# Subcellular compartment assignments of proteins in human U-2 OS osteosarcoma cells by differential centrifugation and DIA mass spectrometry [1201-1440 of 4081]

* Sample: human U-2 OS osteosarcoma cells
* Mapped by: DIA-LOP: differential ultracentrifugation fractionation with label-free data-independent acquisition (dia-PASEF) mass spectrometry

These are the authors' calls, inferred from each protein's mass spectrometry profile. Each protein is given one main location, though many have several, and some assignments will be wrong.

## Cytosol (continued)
* ATP-dependent 6-phosphofructokinase, liver type (PFKL)
* ATP-dependent 6-phosphofructokinase, platelet type (PFKP)
* Profilin-1 (PFN1)
* Profilin-2 (PFN2)
* Phosphoglycerate mutase 1 (PGAM1)
* 6-phosphogluconate dehydrogenase, decarboxylating (PGD)
* Phosphoglycerate kinase 1 (PGK1)
* 6-phosphogluconolactonase (PGLS)
* Phosphoglucomutase-1 (PGM1)
* Phosphopentomutase (PGM2)
* Glucose 1,6-bisphosphate synthase (PGM2L1)
* Phosphoacetylglucosamine mutase (PGM3)
* Glycerol-3-phosphate phosphatase (PGP)
* Phosphorylated adapter RNA export protein (PHAX)
* D-3-phosphoglycerate dehydrogenase (PHGDH)
* PH domain leucine-rich repeat-containing protein phosphatase 1 (PHLPP1)
* 14 kDa phosphohistidine phosphatase (PHPT1)
* Pirin (PIR)
* PITH domain-containing protein 1 (PITHD1)
* Phosphatidylinositol transfer protein alpha isoform (PITPNA)
* Phosphatidylinositol transfer protein beta isoform (PITPNB); UniProt's location: Golgi and endoplasmic reticulum
* E3 ubiquitin-protein ligase Praja-1 (PJA1)
* cAMP-dependent protein kinase inhibitor beta (PKIB)
* Pyruvate kinase PKM (PKM)
* Phospholipase A-2-activating protein (PLAA)
* 1-phosphatidylinositol 4,5-bisphosphate phosphodiesterase gamma-1 (PLCG1); UniProt's location: cell projection and lamellipodium
* Pleckstrin homology domain-containing family F member 2 (PLEKHF2); UniProt's location: early endosome membrane and endoplasmic reticulum
* Puratrophin-1 (PLEKHG4)
* Pleckstrin homology domain-containing family O member 2 (PLEKHO2)
* Perilipin-3 (PLIN3)
* Pyridoxal phosphate homeostasis protein (PLPBP)
* Plastin-1 (PLS1)
* Plastin-3 (PLS3)
* Xaa-Arg dipeptidase (PM20D2)
* Protein PML (PML)
* Phosphomannomutase 1 (PMM1)
* Phosphomannomutase 2 (PMM2)
* Phosphomevalonate kinase (PMVK)
* Paraneoplastic antigen Ma1 (PNMA1); UniProt's location: nucleus and nucleolus
* Purine nucleoside phosphorylase (PNP)
* Pyridoxine-5'-phosphate oxidase (PNPO)
* Pogo transposable element with KRAB domain (POGK); UniProt's location: nucleus
* DNA-directed RNA polymerase II subunit RPB4 (POLR2D); UniProt's location: nucleus
* DNA-directed RNA polymerase II subunit RPB7 (POLR2G); UniProt's location: nucleus
* DNA-directed RNA polymerase II subunit RPB9 (POLR2I); UniProt's location: nucleus and nucleolus
* Proteasome maturation protein (POMP)
* Inorganic pyrophosphatase (PPA1)
* Amidophosphoribosyltransferase (PPAT)
* Phosphopantothenate--cysteine ligase (PPCS)
* Peptidyl-prolyl cis-trans isomerase A (PPIA)
* Peptidyl-prolyl cis-trans isomerase D (PPID)
* Peptidyl-prolyl cis-trans isomerase H (PPIH)
* Peptidyl-prolyl cis-trans isomerase-like 3 (PPIL3)
* Protein phosphatase 1A (PPM1A)
* Protein phosphatase 1B (PPM1B)
* Protein phosphatase 1F (PPM1F)
* Protein phosphatase 1G (PPM1G)
* Protein phosphatase methylesterase 1 (PPME1)
* E3 ubiquitin-protein ligase PPP1R11 (PPP1R11)
* Protein phosphatase inhibitor 2 (PPP1R2)
* Protein phosphatase 1 regulatory subunit 7 (PPP1R7); UniProt's location: nucleus
* Neurabin-2 (PPP1R9B)
* Serine/threonine-protein phosphatase 2A catalytic subunit beta isoform (PPP2CB)
* Serine/threonine-protein phosphatase 2A 65 kDa regulatory subunit A alpha isoform (PPP2R1A)
* Serine/threonine-protein phosphatase 2A 65 kDa regulatory subunit A beta isoform (PPP2R1B)
* Serine/threonine-protein phosphatase 2A 55 kDa regulatory subunit B alpha isoform (PPP2R2A)
* Serine/threonine-protein phosphatase 2A 55 kDa regulatory subunit B delta isoform (PPP2R2D)
* Serine/threonine-protein phosphatase 2A regulatory subunit B'' subunit alpha (PPP2R3A)
* Serine/threonine-protein phosphatase 2A 56 kDa regulatory subunit alpha isoform (PPP2R5A)
* Serine/threonine-protein phosphatase 2A 56 kDa regulatory subunit delta isoform (PPP2R5D)
* Serine/threonine-protein phosphatase 2A 56 kDa regulatory subunit epsilon isoform (PPP2R5E)
* Protein phosphatase 3 catalytic subunit alpha (PPP3CA)
* Serine/threonine-protein phosphatase 2B catalytic subunit beta isoform (PPP3CB)
* Calcineurin subunit B type 1 (PPP3R1)
* Serine/threonine-protein phosphatase 4 catalytic subunit (PPP4C)
* Serine/threonine-protein phosphatase 4 regulatory subunit 1 (PPP4R1)
* Serine/threonine-protein phosphatase 4 regulatory subunit 2 (PPP4R2)
* Serine/threonine-protein phosphatase 4 regulatory subunit 3A (PPP4R3A)
* Serine/threonine-protein phosphatase 4 regulatory subunit 3B (PPP4R3B)
* Serine/threonine-protein phosphatase 5 (PPP5C)
* Serine/threonine-protein phosphatase 6 catalytic subunit (PPP6C)
* Serine/threonine-protein phosphatase 6 regulatory subunit 1 (PPP6R1)
* Serine/threonine-protein phosphatase 6 regulatory subunit 2 (PPP6R2)
* Serine/threonine-protein phosphatase 6 regulatory subunit 3 (PPP6R3)
* Peroxiredoxin-1 (PRDX1)
* Peroxiredoxin-2 (PRDX2)
* Peroxiredoxin-6 (PRDX6)
* Prolyl endopeptidase (PREP)
* Prolyl endopeptidase-like (PREPL)
* cAMP-dependent protein kinase type I-alpha regulatory subunit (PRKAR1A); UniProt's location: cell membrane
* Protein kinase C alpha type (PRKCA)
* Protein arginine N-methyltransferase 1 (PRMT1)
* Protein arginine N-methyltransferase 5 (PRMT5)
* Protein arginine N-methyltransferase 7 (PRMT7)
* Pre-mRNA-processing factor 39 (PRPF39); UniProt's location: nucleus
* Protein PRRC1 (PRRC1)
* Phosphoribosyltransferase domain-containing protein 1 (PRTFDC1)
* Exopolyphosphatase PRUNE1 (PRUNE1)
* Phosphoserine aminotransferase (PSAT1)
* 26S proteasome non-ATPase regulatory subunit 10 (PSMD10)
* 26S proteasome non-ATPase regulatory subunit 5 (PSMD5)
* 26S proteasome non-ATPase regulatory subunit 9 (PSMD9)
* Proteasome activator complex subunit 1 (PSME1)
* Proteasome activator complex subunit 3 (PSME3)
* PSME3-interacting protein (PSME3IP1); UniProt's location: nucleus
* Proteasome inhibitor PI31 subunit (PSMF1)
* Proteasome assembly chaperone 1 (PSMG1)
* Proteasome assembly chaperone 2 (PSMG2); UniProt's location: nucleus
* Proteasome assembly chaperone 3 (PSMG3)
* Phosphoserine phosphatase (PSPH)
* Protein prenyltransferase alpha subunit repeat-containing protein 1 (PTAR1)
* Prostaglandin E synthase 3 (PTGES3)
* Prostaglandin reductase 1 (PTGR1)
* Prostaglandin reductase 2 (PTGR2)
* Prothymosin alpha (PTMA); UniProt's location: nucleus
* Parathymosin (PTMS)
* Serine/threonine-protein phosphatase 2A activator (PTPA)
* Tyrosine-protein phosphatase non-receptor type 12 (PTPN12)
* Tyrosine-protein phosphatase non-receptor type 23 (PTPN23)
* 6-pyruvoyl tetrahydrobiopterin synthase (PTS)
* tRNA pseudouridine(38/39) synthase (PUS3); UniProt's location: nucleus
* Pseudouridylate synthase 7 homolog (PUS7); UniProt's location: nucleus
* Paxillin (PXN)
* Pyrroline-5-carboxylate reductase 3 (PYCR3)
* Glycogen phosphorylase, brain form (PYGB)
* Glycogen phosphorylase, liver form (PYGL)
* Pyridine nucleotide-disulfide oxidoreductase domain-containing protein 1 (PYROXD1)
* Glutamine--tRNA ligase (QARS1)
* Dihydropteridine reductase (QDPR)
* Queuosine 5'-phosphate N-glycosylase/hydrolase (QNG1)
* Nicotinate-nucleotide pyrophosphorylase [carboxylating] (QPRT)
* Transcriptional regulator QRICH1 (QRICH1)
* Queuine tRNA-ribosyltransferase catalytic subunit 1 (QTRT1)
* Queuine tRNA-ribosyltransferase accessory subunit 2 (QTRT2)
* Rab3 GTPase-activating protein catalytic subunit (RAB3GAP1)
* Rab3 GTPase-activating protein non-catalytic subunit (RAB3GAP2)
* Rab GTPase-binding effector protein 1 (RABEP1)
* Rab GTPase-binding effector protein 2 (RABEP2)
* Rab9 effector protein with kelch motifs (RABEPK)
* Rab GTPase-activating protein 1 (RABGAP1)
* Rab5 GDP/GTP exchange factor (RABGEF1)
* Geranylgeranyl transferase type-2 subunit alpha (RABGGTA)
* Geranylgeranyl transferase type-2 subunit beta (RABGGTB)
* Guanine nucleotide exchange factor MSS4 (RABIF)
* Rab-like protein 6 (RABL6)
* Cell cycle checkpoint protein RAD1 (RAD1); UniProt's location: nucleus
* UV excision repair protein RAD23 homolog B (RAD23B)
* Cell cycle checkpoint control protein RAD9A (RAD9A); UniProt's location: nucleus
* RalA-binding protein 1 (RALBP1)
* Ras-specific guanine nucleotide-releasing factor RalGPS2 (RALGPS2)
* GTP-binding nuclear protein Ran (RAN)
* Ran-specific GTPase-activating protein (RANBP1)
* Ran-binding protein 3 (RANBP3)
* Ran-binding protein 9 (RANBP9)
* Ran GTPase-activating protein 1 (RANGAP1)
* Ran guanine nucleotide release factor (RANGRF)
* Rap1 GTPase-activating protein 2 (RAP1GAP2)
* Rap1 GTPase-GDP dissociation stimulator 1 (RAP1GDS1)
* Arginine--tRNA ligase, cytoplasmic (RARS1)
* Ras association domain-containing protein 2 (RASSF2)
* RB1-inducible coiled-coil protein 1 (RB1CC1)
* Histone-binding protein RBBP7 (RBBP7); UniProt's location: nucleus
* Serine hydrolase RBBP9 (RBBP9)
* RanBP-type and C3HC4-type zinc finger-containing protein 1 (RBCK1)
* Ribosomal biogenesis factor (RBIS); UniProt's location: nucleus and nucleolus
* RNA-binding protein 8A (RBM8A)
* Retinol-binding protein 1 (RBP1)
* RCC1 domain-containing protein 1 (RCCD1); UniProt's location: chromosome
* RING finger and CHY zinc finger domain-containing protein 1 (RCHY1)
* Proto-oncogene c-Rel (REL); UniProt's location: nucleus
* Transcription factor p65 (RELA)
* RAB11-binding protein RELCH (RELCH); UniProt's location: recycling endosome and Golgi
* RalBP1-associated Eps domain-containing protein 1 (REPS1); UniProt's location: membrane and clathrin-coated pit
* Oligoribonuclease, mitochondrial (REXO2)
* RAB6A-GEF complex partner protein 2 (RGP1)
* Regulator of G-protein signaling 10 (RGS10)
* Rhophilin-2 (RHPN2)
* Guanine nucleotide exchange factor subunit RIC1 (RIC1)
* Chaperone Ric-8A (RIC8A)
* Antiviral innate immune response receptor RIG-I (RIGI)
* Receptor-interacting serine/threonine-protein kinase 1 (RIPK1)
* Receptor-interacting serine/threonine-protein kinase 2 (RIPK2)
* Rho family-interacting cell polarization regulator 1 (RIPOR1)
* RNA ligase 1 (RLIG1)
* E3 ubiquitin-protein transferase RMND5A (RMND5A)
* E3 ubiquitin-protein ligase RNF114 (RNF114)
* E3 ubiquitin-protein ligase RNF115 (RNF115)
* E3 ubiquitin-protein ligase RNF126 (RNF126)
* E3 ubiquitin-protein ligase RNF14 (RNF14)
* E3 ubiquitin-protein ligase RNF181 (RNF181)
* E3 ubiquitin-protein ligase RNF216 (RNF216)
* E3 ubiquitin-protein ligase RNF31 (RNF31)
* E3 ubiquitin-protein ligase RNF34 (RNF34)
* RING-box protein 2 (RNF7)
* Ribonuclease inhibitor (RNH1)
* Aminopeptidase B (RNPEP); UniProt's location: secreted
* RNA polymerase II-associated protein 1 (RPAP1); UniProt's location: nucleus
* Ribulose-phosphate 3-epimerase (RPE)
* Small ribosomal subunit protein eS21 (RPS21)
* Ribosomal protein S6 kinase alpha-1 (RPS6KA1)
* Ribosomal protein S6 kinase alpha-3 (RPS6KA3)
* Ribosomal protein S6 kinase beta-1 (RPS6KB1)
* Pseudouridylate synthase RPUSD2 (RPUSD2)
* Ribonucleoside-diphosphate reductase large subunit (RRM1)
* Ribonucleoside-diphosphate reductase subunit M2 (RRM2)
* RNA polymerase-associated protein RTF1 homolog (RTF1); UniProt's location: nucleus and nucleoplasm
* RUN domain-containing protein 3A (RUNDC3A)
* Protein S100-A11 (S100A11)
* Protein S100-A2 (S100A2)
* Protein S100-A6 (S100A6)
* Protein SAAL1 (SAAL1); UniProt's location: nucleus
* SUMO-activating enzyme subunit 1 (SAE1); UniProt's location: nucleus
* SAP30-binding protein (SAP30BP); UniProt's location: nucleus
* Selenocysteine lyase (SCLY)
* Secernin-1 (SCRN1)
* Secernin-2 (SCRN2)
* Serine dehydratase-like (SDSL)
* SEC23-interacting protein (SEC23IP)
* Protein transport protein Sec24D (SEC24D)
* Leukocyte elastase inhibitor (SERPINB1)
* Serpin B6 (SERPINB6)
* Serpin B8 (SERPINB8)
* Sestrin-2 (SESN2)
* Protein SET (SET)
* Histone-lysine N-methyltransferase SETD7 (SETD7); UniProt's location: nucleus and chromosome
* 14-3-3 protein sigma (SFN)
* Small glutamine-rich tetratricopeptide repeat-containing protein alpha (SGTA)
* Small glutamine-rich tetratricopeptide repeat-containing protein beta (SGTB)
* SH2B adapter protein 1 (SH2B1)
* Adapter SH3BGRL (SH3BGRL)
* SH3 domain-binding glutamic acid-rich-like protein 3 (SH3BGRL3)
* SH3 domain-binding protein 5 (SH3BP5)
* Endophilin-A2 (SH3GL1)
* Endophilin-B2 (SH3GLB2)
* Sharpin (SHARPIN)
* SHC SH2 domain-binding protein 1 (SHCBP1)
* Serine hydroxymethyltransferase, cytosolic (SHMT1)
* Sedoheptulokinase (SHPK)
* Shootin-1 (SHTN1)
* Serine/threonine-protein kinase SIK2 (SIK2)